# Neurofilament light polypeptide (Nefl), Rattus norvegicus

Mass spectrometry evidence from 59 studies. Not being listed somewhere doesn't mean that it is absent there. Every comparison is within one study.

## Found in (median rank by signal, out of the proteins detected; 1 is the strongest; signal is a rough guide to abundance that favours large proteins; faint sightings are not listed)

- cerebellar white matter | rank 1 of 4900 (1 study)
- trigeminal ganglion | rank 6 of 4800 (1 study)
- spinal dorsal horn | rank 9 of 1700 (1 study)
- cerebellum molecular layer | rank 30 of 5100 (1 study)
- spinal cord | rank 32 of 5500 (4 studies, 1 to 75)
- visual cortex | rank 31 of 1900 (1 study)
- lateral septum | rank 53 of 3800 (1 study)
- hippocampus | rank 60 of 4000 (11 studies, middle half 35 to 150)
- brain | rank 54 of 3200 (9 studies, middle half 26 to 120)
- cochlea | rank 47 of 2000 (1 study)
- neocortex | rank 60 of 3300 (1 study)
- periodontal ligament | rank 37 of 600 (1 study)
- nucleus accumbens | rank 160 of 5900 (2 studies, 150 to 160)
- cerebral cortex | rank 140 of 3900 (1 study)
- medial prefrontal cortex | rank 170 of 4500 (1 study)
- medial amygdala | rank 240 of 4500 (1 study)
- ependymal cells | rank 160 of 1100 (1 study)
- frontal cortex | rank 550 of 5800 (2 studies, 120 to 980)
- cultured neuronal cells | rank 620 of 6300 (1 study)
- cortical neurons | rank 850 of 4700 (1 study)
- neurointermediate lobe of pituitary | rank 1200 of 7400 (2 studies, 960 to 1500)
- plantaris muscle | rank 760 of 1100 (1 study)
- prostate | rank 1600 of 3900 (1 study)
- heart | rank 2100 of 4400 (3 studies, 1900 to 2700)
- heart left ventricle | rank 2000 of 3400 (1 study)
- oligodendrocyte precursor cells | rank 2200 of 3400 (1 study)
- INS-1E cells | rank 4200 of 10000 (1 study)
- right atrium | rank 3400 of 5700 (1 study)
- left atrium | rank 3700 of 5600 (1 study)

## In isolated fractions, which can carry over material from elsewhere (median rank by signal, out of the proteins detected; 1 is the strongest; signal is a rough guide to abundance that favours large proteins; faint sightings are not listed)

- frontal cortex, synaptosomes | rank 170 of 6700 (1 study)
- hippocampus, synaptosomes | rank 120 of 2100 (1 study)
- cultured neurons, membranes | rank 240 of 2300 (1 study)
- PC12 cells, culture medium | rank 180 of 1200 (1 study)
- hippocampus, synaptoneurosomes | rank 350 of 3800 (1 study)
- prefrontal cortex, synaptosomes | rank 300 of 1800 (1 study)
- INS-1E cells, nucleus | rank 750 of 9300 (1 study)
- forebrain, nucleus | rank 230 of 850 (1 study)
- striatum, membranes | rank 500 of 2400 (1 study)

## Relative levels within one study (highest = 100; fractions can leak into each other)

- brain 100, skeletal muscle 1, testis 1
- fractions of INS-1E cells: nucleus 100, whole 6, cytoplasm 2, membranes 1

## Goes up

- spontaneously hypertensive vs Wistar Kyoto rats, both 40 weeks old, in frontal cortex of 40-week-old rats: 1.6× (n=4)
- ATG5 knockout vs wild type, in rat PC12 cells (total cell lysate): 8.3× (n=3)

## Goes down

- NHE6 knockout vs wild type, in hippocampus of 8.5-month-old male rats: 1.7× (n=7)
- VAMP7 knockout vs wild type, in secreted proteins in the culture medium of rat PC12 cells: 3.4× (n=3)
- anti-HMGB1 antibody vs control IgG, intravitreal injection, in retina of Sprague Dawley rats with episcleral vein occlusion-induced elevated intraocular pressure: quantified only in control IgG (n=5)

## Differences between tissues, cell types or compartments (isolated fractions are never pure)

- cytoplasm vs total lysate, in Rattus norvegicus INS-1E cells: 4.6× lower (n=3)
- membrane fraction vs total lysate, in Rattus norvegicus INS-1E cells: 20× lower (n=3)
- nucleus vs total lysate, in Rattus norvegicus INS-1E cells: 16× higher (n=3)
- liver vs brain, in Rattus norvegicus: quantified only in brain (n=8, technical repeats)